**Saccharomyces cerevisiae SOP4 Protein SOP4**

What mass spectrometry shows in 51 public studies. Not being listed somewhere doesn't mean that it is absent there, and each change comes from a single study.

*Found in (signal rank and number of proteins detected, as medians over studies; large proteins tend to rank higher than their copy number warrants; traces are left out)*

• cultured cells — #1700 of 3700 (42 studies, middle half 1300 to 2000)

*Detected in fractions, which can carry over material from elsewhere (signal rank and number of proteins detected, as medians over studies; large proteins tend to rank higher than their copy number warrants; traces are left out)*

• cultured cells, ER membranes, Rtn1 immunoisolation — #150 of 1600 (1 study)
• cultured cells, ER membranes, Elo3 immunoisolation — #330 of 2100 (1 study)
• cultured cells, carbonate-washed membranes — #580 of 2900 (1 study)
• cultured cells, vacuoles — #540 of 2000 (2 studies, 500 to 580)
• cultured cells, nucleus — #800 of 3300 (1 study)
• cultured cells, 6,000 g pellet — #930 of 4000 (1 study)
• cultured cells, vacuolar membrane — #780 of 2600 (1 study)

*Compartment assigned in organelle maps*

• endoplasmic reticulum — yeast cells

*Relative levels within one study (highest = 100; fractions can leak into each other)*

• fractions of cultured cells: ER membranes, Rtn1 immunoisolation 100, carbonate-washed membranes 18, crude membranes 6, whole 3
• fractions of cultured cells: 6,000 g pellet 100, 1,000 g pellet 93, 3,000 g pellet 61, 12,000 g pellet 44, down to 24,000 g pellet 18

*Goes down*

• Zeocin vs untreated, in wild-type cells — chromatin fraction of alpha-factor G1-arrested Saccharomyces cerevisiae cells — 1.6× (n=3)
• prior heat shock vs no heat shock, 1 h glucose starvation — haploid Saccharomyces cerevisiae cells grown in SCD medium — 1.8× (n=4)

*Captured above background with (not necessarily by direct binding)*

• ALFA-tagged Lcb1 pull-down vs untagged control pull-down — anti-ALFA pull-downs from Saccharomyces cerevisiae cells — 3× (n=3)
• Phb2-FLAG pull-down vs untagged wild-type control, LDS elution — anti-FLAG pull-downs from lysed mitochondria of Saccharomyces cerevisiae — quantified only in Phb2-FLAG (n=3)

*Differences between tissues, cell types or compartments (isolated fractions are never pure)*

• Elo3-isolated ER membranes vs whole cell lysate — Saccharomyces cerevisiae cells expressing Elo3 bait grown in SCD complete medium — 100× higher (n=3)
• Rtn1-isolated ER membranes vs whole cell lysate — Saccharomyces cerevisiae cells expressing Rtn1 bait grown in SCD complete medium — 77× higher (n=3)